== Exomeres compared with extracellular vesicles from human DiFi colorectal cancer cells in 2D culture (1 to 198 of 595) ==

DiFi colorectal cancer cells on plates were given serum-free medium for 48 hours, and the conditioned medium was separated by ultracentrifugation. The comparison is between the exomere fraction, which holds small non-vesicular nanoparticles, and the extracellular vesicle pellet. It shows which proteins travel with exomeres rather than with membrane vesicles.

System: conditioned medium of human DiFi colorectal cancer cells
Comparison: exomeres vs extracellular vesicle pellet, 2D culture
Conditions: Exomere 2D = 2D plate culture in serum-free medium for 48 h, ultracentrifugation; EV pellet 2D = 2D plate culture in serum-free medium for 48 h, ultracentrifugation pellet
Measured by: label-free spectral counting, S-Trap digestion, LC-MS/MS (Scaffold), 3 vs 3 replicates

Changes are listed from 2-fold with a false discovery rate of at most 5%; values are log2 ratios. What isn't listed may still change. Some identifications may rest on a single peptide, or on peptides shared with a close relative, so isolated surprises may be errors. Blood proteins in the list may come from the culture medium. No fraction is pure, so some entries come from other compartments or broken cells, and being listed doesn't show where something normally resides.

Of 2883 proteins compared, 284 were higher and 311 lower in “Exomere 2D” than in “EV pellet 2D”.

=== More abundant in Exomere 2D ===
symbol	name	log2 fold change	replicates agreeing
CLSTN1	Calsyntenin-1	+5.0	3/3
GUSB	Beta-glucuronidase	+4.9	3/3
GSR	Glutathione reductase, mitochondrial	+4.7	3/3
GLUD1	Glutamate dehydrogenase 1, mitochondrial	+4.5	3/3
NUMA1	Nuclear mitotic apparatus protein 1	+4.4	3/3
NSFL1C	NSFL1 cofactor p47	+4.3	3/3
TSNAX	Translin-associated protein X	+4.3	3/3
APLP2	Amyloid beta precursor like protein 2	+4.3	3/3
EXT2	Exostosin-2	+4.2	3/3
GCLC	Glutamate--cysteine ligase catalytic subunit	+4.2	3/3
CARS1	Cysteine--tRNA ligase, cytoplasmic	+4.1	3/3
STAG1	Cohesin subunit SA-1	+4.1	3/3
DPP7	Dipeptidyl peptidase 2	+4.1	3/3
MDH1	Malate dehydrogenase, cytoplasmic	+3.9	3/3
LRP1	Prolow-density lipoprotein receptor-related protein 1	+3.9	3/3
EXT1	Exostosin-1	+3.8	3/3
ALDOC	Fructose-bisphosphate aldolase C	+3.8	3/3
FRAS1	Extracellular matrix organizing protein FRAS1	+3.7	3/3
ASL	Argininosuccinate lyase	+3.7	3/3
APP	Amyloid-beta precursor protein	+3.7	3/3
NCL	Nucleolin	+3.7	3/3
ACAA2	3-ketoacyl-CoA thiolase, mitochondrial	+3.6	3/3
GDA	Guanine deaminase	+3.6	3/3
HEXA	Beta-hexosaminidase subunit alpha	+3.6	3/3
NAGLU	Alpha-N-acetylglucosaminidase	+3.6	3/3
ILF3	Interleukin enhancer-binding factor 3	+3.5	3/3
LGMN	Legumain	+3.5	3/3
CLSTN2	Calsyntenin-2	+3.5	3/3
KCNAB2	Voltage-gated potassium channel subunit beta-2	+3.4	3/3
STAG2	Cohesin subunit SA-2	+3.4	3/3
PNP	Purine nucleoside phosphorylase	+3.4	3/3
SET	Protein SET	+3.4	3/3
TPR	Nucleoprotein TPR	+3.4	3/3
RABGAP1	Rab GTPase-activating protein 1	+3.4	3/3
DDB2	DNA damage-binding protein 2	+3.4	3/3
CTSZ	Cathepsin Z	+3.4	3/3
ERO1A	ERO1-like protein alpha	+3.3	3/3
SF3B2	Splicing factor 3B subunit 2	+3.3	3/3
ECM1	Extracellular matrix protein 1	+3.3	3/3
VCL	Vinculin	+3.3	3/3
GRN	Progranulin	+3.3	3/3
ME1	NADP-dependent malic enzyme	+3.3	3/3
NPEPL1	Probable aminopeptidase NPEPL1	+3.3	3/3
HK1	Hexokinase-1	+3.2	3/3
NT5C2	Cytosolic purine 5'-nucleotidase	+3.1	3/3
NRP2	Neuropilin-2	+3.1	3/3
LTBP1	Latent-transforming growth factor beta-binding protein 1	+3.1	3/3
NME2	Nucleoside diphosphate kinase B	+3.1	3/3
RNH1	Ribonuclease inhibitor	+3.1	3/3
HDGF	Hepatoma-derived growth factor	+3.1	3/3

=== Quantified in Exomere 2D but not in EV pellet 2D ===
gene	protein name	replicates detected
TXNRD1	Thioredoxin reductase 1, cytoplasmic	3/3
PSAP	Prosaposin	3/3
ECH1	Delta(3,5)-Delta(2,4)-dienoyl-CoA isomerase, mitochondrial	3/3
PDIA4	Protein disulfide-isomerase A4	3/3
CLSTN3	Calsyntenin-3	3/3
GOT1	Aspartate aminotransferase, cytoplasmic	3/3
VPS13C	Intermembrane lipid transfer protein VPS13C	3/3
GOT2	Aspartate aminotransferase, mitochondrial	3/3
GNPDA1	Glucosamine-6-phosphate deaminase 1	3/3
UGGT1	UDP-glucose:glycoprotein glucosyltransferase 1	3/3
NRDC	Nardilysin	3/3
MAN2B1	Lysosomal alpha-mannosidase	3/3
PEPD	Xaa-Pro dipeptidase	3/3
NAA25	N-alpha-acetyltransferase 25, NatB auxiliary subunit	3/3
BLMH	Bleomycin hydrolase	3/3
FBP1	Fructose-1,6-bisphosphatase 1	3/3
FH	Fumarate hydratase, mitochondrial	3/3
PABPC4	Polyadenylate-binding protein 4	3/3
ATRN	Attractin	3/3
NIF3L1	NIF3-like protein 1	3/3
LAMA2	Laminin subunit alpha-2	3/3
AP1M1	AP-1 complex subunit mu-1	3/3
SGSH	N-sulphoglucosamine sulphohydrolase	3/3
SEMA5A	Semaphorin-5A	3/3
CAT	Catalase	3/3
GSS	Glutathione synthetase	3/3
LTA4H	Leukotriene A-4 hydrolase	3/3
DLD	Dihydrolipoyl dehydrogenase, mitochondrial	3/3
GNPDA2	Glucosamine-6-phosphate deaminase 2	3/3
PSAT1	Phosphoserine aminotransferase	3/3
PLTP	Phospholipid transfer protein	3/3
HARS1	Histidine--tRNA ligase, cytoplasmic	3/3
AP1G2	AP-1 complex subunit gamma-like 2	3/3
CTH	Cystathionine gamma-lyase	3/3
GALNS	N-acetylgalactosamine-6-sulfatase	3/3
CTSS	Cathepsin S	3/3
H6PD	GDH/6PGL endoplasmic bifunctional protein	3/3
FUCA1	Tissue alpha-L-fucosidase	3/3
DNASE1	Deoxyribonuclease-1	3/3
C1QBP	Complement component 1 Q subcomponent-binding protein, mitochondrial	3/3
DDC	Aromatic-L-amino-acid decarboxylase	3/3
NIPSNAP3A	Protein NipSnap homolog 3A	3/3
SUPT6H	Transcription elongation factor SPT6	3/3
SORT1	Sortilin	3/3
GPHN	Gephyrin	3/3
TCN1	Transcobalamin-1	3/3
ARSA	Arylsulfatase A	3/3
SERPINI1	Neuroserpin	3/3
MAN2C1	Alpha-mannosidase 2C1	3/3

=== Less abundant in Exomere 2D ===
symbol	name	log2 fold change	replicates agreeing
PRKDC	DNA-dependent protein kinase catalytic subunit	-5.8	3/3
SLC12A2	Solute carrier family 12 member 2	-5.7	3/3
ATP1A1	Sodium/potassium-transporting ATPase subunit alpha-1	-5.2	3/3
MVP	Major vault protein	-5.2	3/3
GRB2	Growth factor receptor-bound protein 2	-5.0	3/3
ITGB4	Integrin beta-4	-4.6	3/3
ADGRE5	Adhesion G protein-coupled receptor E5	-4.5	3/3
MME	Neprilysin	-4.4	3/3
RAB5C	Ras-related protein Rab-5C	-4.1	3/3
MYO1D	Unconventional myosin-Id	-4.1	3/3
NT5E	5'-nucleotidase	-3.9	3/3
PROM1	Prominin-1	-3.9	3/3
RPL4	Large ribosomal subunit protein uL4	-3.8	3/3
YES1	Tyrosine-protein kinase Yes	-3.8	3/3
CLDN1	Claudin-1	-3.7	3/3
RPS8	Small ribosomal subunit protein eS8	-3.7	3/3
PFKP	ATP-dependent 6-phosphofructokinase, platelet type	-3.7	3/3
EPHA2	Ephrin type-A receptor 2	-3.7	3/3
MYO1B	Unconventional myosin-Ib	-3.7	3/3
CDCP1	CUB domain-containing protein 1	-3.7	3/3
SRC	Proto-oncogene tyrosine-protein kinase Src	-3.6	3/3
CEMIP2	Cell surface hyaluronidase CEMIP2	-3.6	3/3
MCM7	DNA replication licensing factor MCM7	-3.6	3/3
RAB35	Ras-related protein Rab-35	-3.6	3/3
RPS6KA3	Ribosomal protein S6 kinase alpha-3	-3.5	3/3
ARF4	ADP-ribosylation factor 4	-3.5	3/3
RALB	Ras-related protein Ral-B	-3.4	3/3
SMPDL3B	Acid sphingomyelinase-like phosphodiesterase 3b	-3.4	3/3
CNP	2',3'-cyclic-nucleotide 3'-phosphodiesterase	-3.4	3/3
PTGFRN	Prostaglandin F2 receptor negative regulator	-3.4	3/3
ARF5	ADP-ribosylation factor 5	-3.3	3/3
RPL8	Large ribosomal subunit protein uL2	-3.3	3/3
KNTC1	Kinetochore-associated protein 1	-3.3	3/3
SLC7A1	High affinity cationic amino acid transporter 1	-3.3	3/3
CD151	CD151 antigen	-3.3	3/3
NUP160	Nuclear pore complex protein Nup160	-3.3	3/3
EPB41L1	Band 4.1-like protein 1	-3.3	3/3
RAB8A	Ras-related protein Rab-8A	-3.3	3/3
SERINC5	Serine incorporator 5	-3.3	3/3
FABP1	Fatty acid-binding protein, liver	-3.3	3/3
DCK	Deoxycytidine kinase	-3.3	3/3
ITCH	E3 ubiquitin-protein ligase Itchy homolog	-3.2	3/3
SDCBP2	Syntenin-2	-3.2	3/3
FGL2	Fibroleukin	-3.2	3/3
TRRAP	Transformation/transcription domain-associated protein	-3.2	3/3
ITGB1	Integrin beta-1	-3.1	3/3
ITGA6	Integrin alpha-6	-3.1	3/3
ELP1	Elongator complex protein 1	-3.1	3/3
SUPT5H	Transcription elongation factor SPT5	-3.1	3/3
BROX	BRO1 domain-containing protein BROX	-3.1	3/3

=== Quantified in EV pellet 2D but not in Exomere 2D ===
gene name	protein name	replicates detected
ITGAV	Integrin alpha-V	3/3
DIP2B	Disco-interacting protein 2 homolog B	3/3
ITGA2	Integrin alpha-2	3/3
PARP4	Protein mono-ADP-ribosyltransferase PARP4	3/3
SLC44A1	Choline transporter-like protein 1	3/3
CAPN5	Calpain-5	3/3
SLC1A4	Neutral amino acid transporter A	3/3
ITGB5	Integrin beta-5	3/3
GNB2	Guanine nucleotide-binding protein G(I)/G(S)/G(T) subunit beta-2	3/3
TSG101	Tumor susceptibility gene 101 protein	3/3
PKP2	Plakophilin-2	3/3
IST1	IST1 homolog	3/3
SLC16A1	Monocarboxylate transporter 1	3/3
BSG	Basigin	3/3
EPHB3	Ephrin type-B receptor 3	3/3
EPHB1	Ephrin type-B receptor 1	3/3
ANXA4	Annexin A4	3/3
RAP2B	Ras-related protein Rap-2b	3/3
MYO1C	Unconventional myosin-Ic	3/3
RHOC	Rho-related GTP-binding protein RhoC	3/3
VAV3	Guanine nucleotide exchange factor VAV3	3/3
ANXA11	Annexin A11	3/3
TM9SF2	Transmembrane 9 superfamily member 2	3/3
RNF213	E3 ubiquitin-protein ligase RNF213	3/3
MVB12B	Multivesicular body subunit 12B	3/3
VPS37B	Vacuolar protein sorting-associated protein 37B	3/3
VPS28	Vacuolar protein sorting-associated protein 28 homolog	3/3
MACC1	Metastasis-associated in colon cancer protein 1	3/3
SLC44A2	Choline transporter-like protein 2	3/3
EPHB4	Ephrin type-B receptor 4	3/3
ANXA3	Annexin A3	3/3
VPS4B	Vacuolar protein sorting-associated protein 4B	3/3
AQR	RNA helicase aquarius	3/3
LYN	Tyrosine-protein kinase Lyn	3/3
ATP1B1	Sodium/potassium-transporting ATPase subunit beta-1	3/3
SYK	Tyrosine-protein kinase SYK	3/3
RAP1A	Ras-related protein Rap-1A	3/3
RAP2C	Ras-related protein Rap-2c	3/3
SHC1	SHC-transforming protein 1	3/3
GNAI3	Guanine nucleotide-binding protein G(i) subunit alpha-3	3/3
CLDN7	Claudin-7	3/3
EHD4	EH domain-containing protein 4	3/3
MINK1	Misshapen-like kinase 1	3/3
PTPRA	Receptor-type tyrosine-protein phosphatase alpha	3/3
ITGA3	Integrin alpha-3	3/3
ACACA	Acetyl-CoA carboxylase 1	3/3
CPNE3	Copine-3	3/3
ZDHHC20	Palmitoyltransferase ZDHHC20	3/3
MFGE8	Lactadherin	3/3

Several proteins are lower in exomeres or not detected there: membrane proteins of vesicles such as integrins, Na+/K+-ATPase, prominin-1 and claudin-1, the ESCRT-associated proteins TSG101 and IST1, and lactadherin. Exomeres are instead enriched in lysosomal hydrolases (beta-glucuronidase, HEXA, NAGLU, legumain), metabolic enzymes, and APP, APLP2 and the calsyntenins.